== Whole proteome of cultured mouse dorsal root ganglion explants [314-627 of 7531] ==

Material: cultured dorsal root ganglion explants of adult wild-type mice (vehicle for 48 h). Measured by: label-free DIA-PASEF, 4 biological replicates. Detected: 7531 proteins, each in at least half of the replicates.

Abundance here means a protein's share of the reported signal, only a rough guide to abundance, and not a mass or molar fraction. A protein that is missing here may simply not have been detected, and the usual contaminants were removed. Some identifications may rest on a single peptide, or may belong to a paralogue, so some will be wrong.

ATP synthase F(0) complex subunit C1, mitochondrial (Atp5mc1) [Q9CR84]: 600 ppm; Alpha-taxilin (Txlna) [Q6PAM1]: 600 ppm; Electron transfer flavoprotein subunit beta (Etfb) [Q9DCW4]: 600 ppm; T-complex protein 1 subunit gamma (Cct3) [P80318]: 590 ppm; Ectonucleoside triphosphate diphosphohydrolase 2 (Entpd2) [O55026]: 590 ppm; RNA-binding protein FUS (Fus) [P56959]: 590 ppm; Myristoylated alanine-rich C-kinase substrate (Marcks) [P26645]: 590 ppm; Large ribosomal subunit protein eL34 (Rpl34) [Q9D1R9]: 590 ppm; Caveolin-1 (Cav1) [P49817]: 590 ppm; Cytochrome c oxidase subunit 5A, mitochondrial (Cox5a) [P12787]: 590 ppm; Superoxide dismutase [Mn], mitochondrial (Sod2) [P09671]: 580 ppm.
Large ribosomal subunit protein eL43 (Rpl37a) [P61514]: 580 ppm; Prohibitin-2 (Phb2) [O35129]: 580 ppm; Large ribosomal subunit protein uL3 (Rpl3) [P27659]: 580 ppm; F-actin-capping protein subunit beta (Capzb) [P47757]: 580 ppm; Advillin (Avil) [O88398]: 580 ppm; Nucleobindin-1 (Nucb1) [Q02819]: 580 ppm; Annexin A7 (Anxa7) [Q07076]: 570 ppm; Glutathione S-transferase P 1 (Gstp1) [P19157]: 570 ppm; Large ribosomal subunit protein uL11 (Rpl12) [P35979]: 570 ppm; Dolichyl-diphosphooligosaccharide--protein glycosyltransferase subunit 1 (Rpn1) [Q91YQ5]: 570 ppm; Laminin subunit alpha-4 (Lama4) [P97927]: 570 ppm.
Catalase (Cat) [P24270]: 570 ppm; Spectrin alpha chain, non-erythrocytic 1 (Sptan1) [P16546]: 570 ppm; Myelin proteolipid protein (Plp1) [P60202]: 570 ppm; Parkinson disease protein 7 homolog (Park7) [Q99LX0]: 570 ppm; Cytochrome c oxidase subunit NDUFA4 (Ndufa4) [Q62425]: 560 ppm; Aspartate--tRNA ligase, cytoplasmic (Dars1) [Q922B2]: 560 ppm; Small ribosomal subunit protein uS12 (Rps23) [P62267]: 560 ppm; Electrogenic aspartate/glutamate antiporter SLC25A12, mitochondrial (Slc25a12) [Q8BH59]: 560 ppm; T-complex protein 1 subunit eta (Cct7) [P80313]: 550 ppm; NADH dehydrogenase [ubiquinone] 1 beta subcomplex subunit 3 (Ndufb3) [Q9CQZ6]: 550 ppm; SH3 domain-binding glutamic acid-rich-like protein 3 (Sh3bgrl3) [Q91VW3]: 550 ppm.
Guanine nucleotide-binding protein G(o) subunit alpha (Gnao1) [P18872]: 550 ppm; Collagen alpha-2(IV) chain (Col4a2) [P08122]: 550 ppm; Succinate--CoA ligase [ADP-forming] subunit beta, mitochondrial (Sucla2) [Q9Z2I9]: 550 ppm; D-3-phosphoglycerate dehydrogenase (Phgdh) [Q61753]: 550 ppm; Cytochrome b-c1 complex subunit 8 (Uqcrq) [Q9CQ69]: 550 ppm; Lysosome-associated membrane glycoprotein 1 (Lamp1) [P11438]: 550 ppm; Dolichyl-diphosphooligosaccharide--protein glycosyltransferase 48 kDa subunit (Ddost) [O54734]: 550 ppm; Phosphatidate cytidylyltransferase 2 (Cds2) [Q99L43]: 550 ppm; FMR1-interacting protein NUFIP2 (Nufip2) [Q5F2E7]: 550 ppm; Protein disulfide-isomerase TMX3 (Tmx3) [Q8BXZ1]: 540 ppm; Large ribosomal subunit protein eL15 (Rpl15) [Q9CZM2]: 540 ppm.
Alanine--tRNA ligase, cytoplasmic (Aars1) [Q8BGQ7]: 540 ppm; Sideroflexin-3 (Sfxn3) [Q91V61]: 540 ppm; Sodium/potassium-transporting ATPase subunit alpha-3 (Atp1a3) [Q6PIC6]: 540 ppm; S-formylglutathione hydrolase (Esd) [Q9R0P3]: 540 ppm; T-complex protein 1 subunit zeta (Cct6a) [P80317]: 540 ppm; Phb: 540 ppm; Transcriptional regulator protein Pur-beta (Purb) [O35295]: 540 ppm; Collagen alpha-1(XII) chain (Col12a1) [Q60847]: 540 ppm; Thioredoxin-dependent peroxide reductase, mitochondrial (Prdx3) [P20108]: 530 ppm; Proteasome subunit alpha type-7 (Psma7) [Q9Z2U0]: 530 ppm; Large ribosomal subunit protein uL16 (Rpl10) [Q6ZWV3]: 530 ppm.
NADH dehydrogenase [ubiquinone] 1 beta subcomplex subunit 11, mitochondrial (Ndufb11) [O09111]: 530 ppm; Fatty acid synthase (Fasn) [P19096]: 530 ppm; Integrin beta-1 (Itgb1) [P09055]: 520 ppm; Succinate dehydrogenase [ubiquinone] flavoprotein subunit, mitochondrial (Sdha) [Q8K2B3]: 520 ppm; NADH dehydrogenase [ubiquinone] 1 alpha subcomplex subunit 13 (Ndufa13) [Q9ERS2]: 520 ppm; WD repeat-containing protein 1 (Wdr1) [O88342]: 520 ppm; Caveolae-associated protein 1 (Cavin1) [O54724]: 520 ppm; Cytochrome c oxidase subunit 5B, mitochondrial (Cox5b) [P19536]: 520 ppm; Transforming protein RhoA (Rhoa) [Q9QUI0]: 520 ppm; Methylglutaconyl-CoA hydratase, mitochondrial (Auh) [Q9JLZ3]: 510 ppm; NADH dehydrogenase [ubiquinone] 1 alpha subcomplex subunit 8 (Ndufa8) [Q9DCJ5]: 510 ppm.
Myosin-9 (Myh9) [Q8VDD5]: 510 ppm; Proteasome subunit alpha type-4 (Psma4) [Q9R1P0]: 510 ppm; Phosphofurin acidic cluster sorting protein 1 (Pacs1) [Q8K212]: 510 ppm; Nidogen-2 (Nid2) [O88322]: 510 ppm; Myosin-10 (Myh10) [Q61879]: 510 ppm; Mitogen-activated protein kinase 3 (Mapk3) [Q63844]: 500 ppm; NADH dehydrogenase [ubiquinone] iron-sulfur protein 4, mitochondrial (Ndufs4) [Q9CXZ1]: 500 ppm; Dolichyl-diphosphooligosaccharide--protein glycosyltransferase subunit 2 (Rpn2) [Q9DBG6]: 500 ppm; V-type proton ATPase subunit B, brain isoform (Atp6v1b2) [P62814]: 500 ppm; Basigin (Bsg) [P18572]: 500 ppm; Peroxiredoxin-5, mitochondrial (Prdx5) [P99029]: 500 ppm.
Parathymosin (Ptms) [Q9D0J8]: 490 ppm; Ubiquitin-conjugating enzyme E2 N (Ube2n) [P61089]: 490 ppm; Cation-dependent mannose-6-phosphate receptor (M6pr) [P24668]: 490 ppm; Naca: 490 ppm; Cytochrome c1, heme protein, mitochondrial (Cyc1) [Q9D0M3]: 490 ppm; Integrin beta-4 (Itgb4) [A2A863]: 490 ppm; Collagen alpha-1(XV) chain (Col15a1) [O35206]: 490 ppm; 26S proteasome regulatory subunit 6A (Psmc3) [O88685]: 490 ppm; Serine--tRNA ligase, cytoplasmic (Sars1) [P26638]: 480 ppm; Acyl carrier protein, mitochondrial (Ndufab1) [Q9CR21]: 480 ppm; Vacuolar protein sorting-associated protein 52 homolog (Vps52) [Q8C754]: 480 ppm.
Peroxiredoxin-like 2A (Prxl2a) [Q9CYH2]: 480 ppm; Stathmin (Stmn1) [P54227]: 480 ppm; Guanine nucleotide-binding protein G(I)/G(S)/G(T) subunit beta-1 (Gnb1) [P62874]: 480 ppm; T-complex protein 1 subunit beta (Cct2) [P80314]: 470 ppm; Ribosome-binding protein 1 (Rrbp1) [Q99PL5]: 470 ppm; Heterogeneous nuclear ribonucleoprotein D0 (Hnrnpd) [Q60668]: 470 ppm; Importin subunit beta-1 (Kpnb1) [P70168]: 470 ppm; Heterogeneous nuclear ribonucleoprotein M (Hnrnpm) [Q9D0E1]: 470 ppm; Mast cell carboxypeptidase A (Cpa3) [P15089]: 470 ppm; Polyadenylate-binding protein 1 (Pabpc1) [P29341]: 470 ppm; Brain acid soluble protein 1 (Basp1) [Q91XV3]: 470 ppm.
NADP-dependent malic enzyme (Me1) [P06801]: 470 ppm; ATP-binding cassette sub-family B member 6 (Abcb6) [Q9DC29]: 470 ppm; Cytosolic non-specific dipeptidase (Cndp2) [Q9D1A2]: 470 ppm; Fatty acid-binding protein 5 (Fabp5) [Q05816]: 460 ppm; Ras-related protein Rab-1B (Rab1b) [Q9D1G1]: 460 ppm; 2,4-dienoyl-CoA reductase [(3E)-enoyl-CoA-producing], mitochondrial (Decr1) [Q9CQ62]: 460 ppm; Isocitrate dehydrogenase [NADP] cytoplasmic (Idh1) [O88844]: 460 ppm; Procathepsin L (Ctsl) [P06797]: 460 ppm; Endonuclease domain-containing 1 protein (Endod1) [Q8C522]: 460 ppm; Septin-7 (Septin7) [O55131]: 460 ppm; NADH dehydrogenase [ubiquinone] 1 beta subcomplex subunit 10 (Ndufb10) [Q9DCS9]: 460 ppm.
Cytochrome c oxidase subunit 6C (Cox6c) [Q9CPQ1]: 460 ppm; Glutathione S-transferase omega-1 (Gsto1) [O09131]: 460 ppm; Sodium/potassium-transporting ATPase subunit beta-3 (Atp1b3) [P97370]: 460 ppm; Leucine-rich repeat-containing protein 59 (Lrrc59) [Q922Q8]: 460 ppm; Rap1 GTPase-GDP dissociation stimulator 1 (Rap1gds1) [E9Q912]: 460 ppm; ATP-dependent RNA helicase DDX3X (Ddx3x) [Q62167]: 460 ppm; Alpha-actinin-4 (Actn4) [P57780]: 450 ppm; Laminin subunit beta-1 (Lamb1) [P02469]: 450 ppm; Proteasome subunit alpha type-1 (Psma1) [Q9R1P4]: 450 ppm; Large ribosomal subunit protein uL13 (Rpl13a) [P19253]: 450 ppm; NADH dehydrogenase [ubiquinone] 1 alpha subcomplex subunit 12 (Ndufa12) [Q7TMF3]: 450 ppm.
Glycine--tRNA ligase (Gars1) [Q9CZD3]: 450 ppm; Beta-arrestin-2 (Arrb2) [Q91YI4]: 450 ppm; Succinate--CoA ligase [ADP/GDP-forming] subunit alpha, mitochondrial (Suclg1) [Q9WUM5]: 450 ppm; Guanine nucleotide-binding protein G(q) subunit alpha (Gnaq) [P21279]: 450 ppm; Protein NipSnap homolog 2 (Nipsnap2) [O55126]: 450 ppm; Cysteine and glycine-rich protein 1 (Csrp1) [P97315]: 440 ppm; Proteasome subunit alpha type-6 (Psma6) [Q9QUM9]: 440 ppm; T-complex protein 1 subunit epsilon (Cct5) [P80316]: 440 ppm; Hydroxymethylglutaryl-CoA synthase, cytoplasmic (Hmgcs1) [Q8JZK9]: 440 ppm; Lactoylglutathione lyase (Glo1) [Q9CPU0]: 440 ppm; N(G),N(G)-dimethylarginine dimethylaminohydrolase 1 (Ddah1) [Q9CWS0]: 440 ppm.
Latexin (Lxn) [P70202]: 440 ppm; Vesicle-trafficking protein SEC22b (Sec22b) [O08547]: 440 ppm; NADH dehydrogenase [ubiquinone] flavoprotein 1, mitochondrial (Ndufv1) [Q91YT0]: 440 ppm; Proteasome subunit beta type-6 (Psmb6) [Q60692]: 440 ppm; Cytochrome b5 type B (Cyb5b) [Q9CQX2]: 440 ppm; Endoplasmic reticulum resident protein 29 (Erp29) [P57759]: 440 ppm; Ras-related protein Rab-5C (Rab5c) [P35278]: 430 ppm; Serine/arginine-rich splicing factor 1 (Srsf1) [Q6PDM2]: 430 ppm; Hsc70-interacting protein (St13) [Q99L47]: 430 ppm; Nucleoprotein TPR (Tpr) [F6ZDS4]: 430 ppm; Proteasome subunit alpha type-5 (Psma5) [Q9Z2U1]: 430 ppm.
ATP synthase F(1) complex subunit epsilon, mitochondrial (Atp5f1e) [P56382]: 430 ppm; 6-phosphogluconate dehydrogenase, decarboxylating (Pgd) [Q9DCD0]: 430 ppm; Mimecan (Ogn) [Q62000]: 430 ppm; Glucosidase 2 subunit beta (Prkcsh) [O08795]: 430 ppm; Filamin-B (Flnb) [Q80X90]: 420 ppm; ADP-ribosylation factor 4 (Arf4) [P61750]: 420 ppm; Large ribosomal subunit protein eL18 (Rpl18) [P35980]: 420 ppm; Heterogeneous nuclear ribonucleoprotein L (Hnrnpl) [Q8R081]: 420 ppm; Dihydropyrimidinase-related protein 5 (Dpysl5) [Q9EQF6]: 420 ppm; ATP-dependent 6-phosphofructokinase, liver type (Pfkl) [P12382]: 420 ppm; Nestin (Nes) [Q6P5H2]: 420 ppm.
ATP-dependent 6-phosphofructokinase, platelet type (Pfkp) [Q9WUA3]: 420 ppm; Dynactin subunit 2 (Dctn2) [Q99KJ8]: 420 ppm; Calumenin (Calu) [O35887]: 420 ppm; Transgelin-2 (Tagln2) [Q9WVA4]: 420 ppm; DnaJ homolog subfamily B member 13 (Dnajb13) [Q80Y75]: 420 ppm; T-complex protein 1 subunit alpha (Tcp1) [P11983]: 420 ppm; Putative hydrolase DDAH2 (Ddah2) [Q99LD8]: 420 ppm; Valine--tRNA ligase (Vars1) [Q9Z1Q9]: 420 ppm; Cysteine-rich protein 2 (Crip2) [Q9DCT8]: 420 ppm; Caprin-1 (Caprin1) [Q60865]: 410 ppm; Heat shock 70 kDa protein 12A (Hspa12a) [Q8K0U4]: 410 ppm.
F-box only protein 2 (Fbxo2) [Q80UW2]: 410 ppm; Ribonuclease inhibitor (Rnh1) [Q91VI7]: 410 ppm; Lysosome-associated membrane glycoprotein 2 (Lamp2) [P17047]: 410 ppm; Very-long-chain enoyl-CoA reductase (Tecr) [Q9CY27]: 410 ppm; Platelet-activating factor acetylhydrolase IB subunit beta (Pafah1b1) [P63005]: 410 ppm; NADH dehydrogenase [ubiquinone] iron-sulfur protein 8, mitochondrial (Ndufs8) [Q8K3J1]: 410 ppm; Hydroxyacyl-coenzyme A dehydrogenase, mitochondrial (Hadh) [Q61425]: 410 ppm; Monocarboxylate transporter 1 (Slc16a1) [P53986]: 410 ppm; V-type proton ATPase subunit E 1 (Atp6v1e1) [P50518]: 410 ppm; Very-long-chain 3-oxoacyl-CoA reductase (Hsd17b12) [O70503]: 400 ppm; Endoplasmic reticulum metallopeptidase 1 (Ermp1) [Q3UVK0]: 400 ppm.
RNA-binding protein FXR2 (Fxr2) [Q9WVR4]: 400 ppm; Galectin-3 (Lgals3) [P16110]: 400 ppm; Serine protease HTRA1 (Htra1) [Q9R118]: 400 ppm; Tropomyosin alpha-4 chain (Tpm4) [Q6IRU2]: 400 ppm; Cofilin-2 (Cfl2) [P45591]: 400 ppm; Vesicle-fusing ATPase (Nsf) [P46460]: 400 ppm; Electron transfer flavoprotein-ubiquinone oxidoreductase, mitochondrial (Etfdh) [Q921G7]: 400 ppm; Collagen alpha-1(XVIII) chain (Col18a1) [P39061]: 400 ppm; Histone H2A.Z (H2az1) [P0C0S6]: 400 ppm; Hypoxia up-regulated protein 1 (Hyou1) [Q9JKR6]: 400 ppm; Nucleoside diphosphate kinase A (Nme1) [P15532]: 400 ppm.
Protein-L-isoaspartate(D-aspartate) O-methyltransferase (Pcmt1) [P23506]: 400 ppm; Talin-1 (Tln1) [P26039]: 400 ppm; Adenosine kinase (Adk) [P55264]: 400 ppm; Sorcin (Sri) [Q6P069]: 400 ppm; Small ribosomal subunit protein eS28 (Rps28) [P62858]: 390 ppm; Myelin-associated glycoprotein (Mag) [P20917]: 390 ppm; Fructose-bisphosphate aldolase C (Aldoc) [P05063]: 390 ppm; Epoxide hydrolase 1 (Ephx1) [Q9D379]: 390 ppm; Kinesin light chain 1 (Klc1) [O88447]: 390 ppm; Acyl-coenzyme A thioesterase 13 (Acot13) [Q9CQR4]: 390 ppm; Syntaxin-binding protein 1 (Stxbp1) [O08599]: 390 ppm.
Large ribosomal subunit protein bL32m (Mrpl32) [Q9DCI9]: 390 ppm; NARS1: 390 ppm; Ras-related protein Rab-2A (Rab2a) [P53994]: 390 ppm; Filamin-A (Flna) [Q8BTM8]: 380 ppm; Integrin alpha-7 (Itga7) [Q61738]: 380 ppm; Proteasome subunit beta type-4 (Psmb4) [P99026]: 380 ppm; Heterogeneous nuclear ribonucleoprotein F (Hnrnpf) [Q9Z2X1]: 380 ppm; NADH dehydrogenase [ubiquinone] 1 alpha subcomplex subunit 9, mitochondrial (Ndufa9) [Q9DC69]: 380 ppm; Obg-like ATPase 1 (Ola1) [Q9CZ30]: 380 ppm; Mitochondrial 2-oxoglutarate/malate carrier protein (Slc25a11) [Q9CR62]: 380 ppm; E3 ubiquitin-protein ligase NEDD4 (Nedd4) [P46935]: 380 ppm.
NSFL1 cofactor p47 (Nsfl1c) [Q9CZ44]: 380 ppm; Neutral alpha-glucosidase AB (Ganab) [Q8BHN3]: 380 ppm; Acid ceramidase (Asah1) [Q9WV54]: 380 ppm; Kinesin-like protein KIF21A (Kif21a) [Q9QXL2]: 380 ppm; Dermatopontin (Dpt) [Q9QZZ6]: 380 ppm; Hypoxanthine-guanine phosphoribosyltransferase (Hprt1) [P00493]: 380 ppm; Clathrin light chain B (Cltb) [Q6IRU5]: 380 ppm; Phosphoglucomutase-1 (Pgm1) [Q9D0F9]: 380 ppm; Echinoderm microtubule-associated protein-like 6 (Eml6) [Q5SQM0]: 380 ppm, seen in 3 of 4; Sorting nexin-6 (Snx6) [Q6P8X1]: 380 ppm; Glia maturation factor beta (Gmfb) [Q9CQI3]: 370 ppm.
Alpha-adducin (Add1) [Q9QYC0]: 370 ppm; Protein kinase C alpha type (Prkca) [P20444]: 370 ppm; Flotillin-2 (Flot2) [Q60634]: 370 ppm; von Willebrand factor A domain-containing protein 1 (Vwa1) [Q8R2Z5]: 370 ppm; Integrin alpha-6 (Itga6) [Q61739]: 370 ppm; AP-3 complex subunit beta-2 (Ap3b2) [Q9JME5]: 370 ppm; Calcium/calmodulin-dependent protein kinase type II subunit delta (Camk2d) [Q6PHZ2]: 370 ppm; Myosin regulatory light chain 12B (Myl12b) [Q3THE2]: 370 ppm; Protein S100-A10 (S100a10) [P08207]: 370 ppm; Cytosolic 5'-nucleotidase 3A (Nt5c3a) [Q9D020]: 370 ppm; Cytoplasmic dynein 1 light intermediate chain 1 (Dync1li1) [Q8R1Q8]: 370 ppm.
Ataxin-2-like protein (Atxn2l) [Q7TQH0]: 370 ppm; Large ribosomal subunit protein eL24 (Rpl24) [Q8BP67]: 370 ppm; AP-2 complex subunit mu (Ap2m1) [P84091]: 370 ppm; Small ribosomal subunit protein eS12 (Rps12) [P63323]: 370 ppm; Lysophosphatidylserine lipase ABHD12 (Abhd12) [Q99LR1]: 360 ppm; Isocitrate dehydrogenase [NAD] subunit gamma 1, mitochondrial (Idh3g) [P70404]: 360 ppm; Large ribosomal subunit protein P1 (Rplp1) [P47955]: 360 ppm; Alpha-soluble NSF attachment protein (Napa) [Q9DB05]: 360 ppm; Translocon-associated protein subunit alpha (Ssr1) [Q9CY50]: 360 ppm; Farnesyl pyrophosphate synthase (Fdps) [Q920E5]: 360 ppm; Proliferation-associated protein 2G4 (Pa2g4) [P50580]: 360 ppm.
Synaptic vesicle membrane protein VAT-1 homolog-like (Vat1l) [Q80TB8]: 360 ppm; Alanine--tRNA ligase, mitochondrial (Aars2) [Q14CH7]: 360 ppm; Succinate dehydrogenase [ubiquinone] iron-sulfur subunit, mitochondrial (Sdhb) [Q9CQA3]: 360 ppm; Hippocalcin-like protein 1 (Hpcal1) [P62748]: 360 ppm; Heterogeneous nuclear ribonucleoproteins C1/C2 (Hnrnpc) [Q9Z204]: 360 ppm; Tubulin-specific chaperone D (Tbcd) [Q8BYA0]: 360 ppm; 26S proteasome non-ATPase regulatory subunit 1 (Psmd1) [Q3TXS7]: 360 ppm; Splicing factor, proline- and glutamine-rich (Sfpq) [Q8VIJ6]: 360 ppm; Leucine-rich PPR motif-containing protein, mitochondrial (Lrpprc) [Q6PB66]: 360 ppm; Asporin (Aspn) [Q99MQ4]: 360 ppm; Nucleoside diphosphate kinase B (Nme2) [Q01768]: 350 ppm.
Sarcoplasmic/endoplasmic reticulum calcium ATPase 2 (Atp2a2) [O55143]: 350 ppm; 4-trimethylaminobutyraldehyde dehydrogenase (Aldh9a1) [Q9JLJ2]: 350 ppm; BOS complex subunit NOMO1 (Nomo1) [Q6GQT9]: 350 ppm; Transmembrane emp24 domain-containing protein 2 (Tmed2) [Q9R0Q3]: 350 ppm; Long-chain-fatty-acid--CoA ligase 1 (Acsl1) [P41216]: 350 ppm; Regulator of nonsense transcripts 1 (Upf1) [Q9EPU0]: 350 ppm; Eukaryotic translation initiation factor 5A-1 (Eif5a) [P63242]: 350 ppm; Platelet-activating factor acetylhydrolase IB subunit alpha2 (Pafah1b2) [Q61206]: 350 ppm; Electrogenic sodium bicarbonate cotransporter 1 (Slc4a4) [O88343]: 350 ppm; Osteoclast-stimulating factor 1 (Ostf1) [Q62422]: 350 ppm; Delta-1-pyrroline-5-carboxylate synthase (Aldh18a1) [Q9Z110]: 350 ppm.
Eukaryotic initiation factor 4A-I (Eif4a1) [P60843]: 350 ppm; Extended synaptotagmin-1 (Esyt1) [Q3U7R1]: 350 ppm; Calpain small subunit 1 (Capns1) [O88456]: 350 ppm; Core histone macro-H2A.1 (Macroh2a1) [Q9QZQ8]: 350 ppm; Synaptogyrin-3 (Syngr3) [Q8R191]: 350 ppm; Isocitrate dehydrogenase [NADP], mitochondrial (Idh2) [P54071]: 340 ppm; Ubiquitin-like FUBI-ribosomal protein eS30 fusion protein (Fau) [P62862]: 340 ppm; Protein disulfide isomerase Creld1 (Creld1) [Q91XD7]: 340 ppm; Ubiquitin carboxyl-terminal hydrolase 5 (Usp5) [P56399]: 340 ppm; Heterogeneous nuclear ribonucleoprotein A/B (Hnrnpab) [Q99020]: 340 ppm; Amine oxidase [flavin-containing] A (Maoa) [Q64133]: 340 ppm.
Probable ATP-dependent RNA helicase DDX5 (Ddx5) [Q61656]: 340 ppm; Myelin expression factor 2 (Myef2) [Q8C854]: 340 ppm; Sterol-4-alpha-carboxylate 3-dehydrogenase, decarboxylating (Nsdhl) [Q9R1J0]: 340 ppm; Septin-9 (Septin9) [Q80UG5]: 340 ppm; Small ribosomal subunit protein eS10 (Rps10) [P63325]: 340 ppm; Neural cell adhesion molecule 1 (Ncam1) [P13595]: 340 ppm; Very-long-chain (3R)-3-hydroxyacyl-CoA dehydratase 3 (Hacd3) [Q8K2C9]: 340 ppm; Cerebellin-4 (Cbln4) [Q8BME9]: 340 ppm; Eukaryotic translation initiation factor 1A (Eif1a) [Q60872]: 340 ppm; Peptidyl-prolyl cis-trans isomerase FKBP4 (Fkbp4) [P30416]: 330 ppm; Large ribosomal subunit protein eL29 (Rpl29) [P47915]: 330 ppm.
Pyruvate carboxylase, mitochondrial (Pc) [Q05920]: 330 ppm; Poly(rC)-binding protein 2 (Pcbp2) [Q61990]: 330 ppm; UDP-glucose:glycoprotein glucosyltransferase 1 (Uggt1) [Q6P5E4]: 330 ppm; CDGSH iron-sulfur domain-containing protein 1 (Cisd1) [Q91WS0]: 330 ppm; Major vault protein (Mvp) [Q9EQK5]: 330 ppm; Inorganic pyrophosphatase (Ppa1) [Q9D819]: 330 ppm; Vesicle-associated membrane protein 2 (Vamp2) [P63044]: 330 ppm; Ataxin-10 (Atxn10) [P28658]: 330 ppm; NADH dehydrogenase [ubiquinone] iron-sulfur protein 7, mitochondrial (Ndufs7) [Q9DC70]: 330 ppm; Medium-chain specific acyl-CoA dehydrogenase, mitochondrial (Acadm) [P45952]: 330 ppm; PTB domain-containing engulfment adapter protein 1 (Gulp1) [Q8K2A1]: 330 ppm.
Junctional adhesion molecule C (Jam3) [Q9D8B7]: 330 ppm; S-phase kinase-associated protein 1 (Skp1) [Q9WTX5]: 330 ppm; Ras-related protein Rab-24 (Rab24) [P35290]: 330 ppm; Non-POU domain-containing octamer-binding protein (Nono) [Q99K48]: 330 ppm; Coatomer subunit beta' (Copb2) [O55029]: 330 ppm; Beta-hexosaminidase subunit beta (Hexb) [P20060]: 320 ppm; B-cell receptor-associated protein 31 (Bcap31) [Q61335]: 320 ppm; Charged multivesicular body protein 4b (Chmp4b) [Q9D8B3]: 320 ppm; Cell division control protein 42 homolog (Cdc42) [P60766]: 320 ppm; Serine/arginine-rich splicing factor 2 (Srsf2) [Q62093]: 320 ppm; Aldo-keto reductase family 1 member A1 (Akr1a1) [Q9JII6]: 320 ppm.
NADH dehydrogenase [ubiquinone] 1 alpha subcomplex subunit 10, mitochondrial (Ndufa10) [Q99LC3]: 320 ppm; ATP synthase F(0) complex subunit e, mitochondrial (Atp5me) [Q06185]: 320 ppm; Band 4.1-like protein 3 (Epb41l3) [Q9WV92]: 320 ppm; Histone H1.5 (H1-5) [P43276]: 320 ppm; 3-hydroxyacyl-CoA dehydrogenase type-2 (Hsd17b10) [O08756]: 320 ppm; Complement C4-B (C4b) [P01029]: 320 ppm.